## Flavin-dependent thymidylate synthase (thyX), Helicobacter pylori

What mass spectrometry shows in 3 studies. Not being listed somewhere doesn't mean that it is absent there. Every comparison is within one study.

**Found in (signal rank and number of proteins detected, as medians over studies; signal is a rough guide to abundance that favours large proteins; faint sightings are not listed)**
• cultured cells	#420 of 1100 (3 studies, 370 to 950)

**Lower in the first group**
• trypsin shaving vs no trypsin, 10 min, unfixed cells, in shaving supernatant of live Helicobacter pylori strain J99 cells: 1.9-fold (n=4)
• trypsin shaving vs no trypsin, 20 min, unfixed cells, in shaving supernatant of live Helicobacter pylori strain J99 cells: 3.1-fold (n=4)
• trypsin shaving vs no trypsin, 30 min, unfixed cells, in shaving supernatant of live Helicobacter pylori strain J99 cells: 2.9-fold (n=4)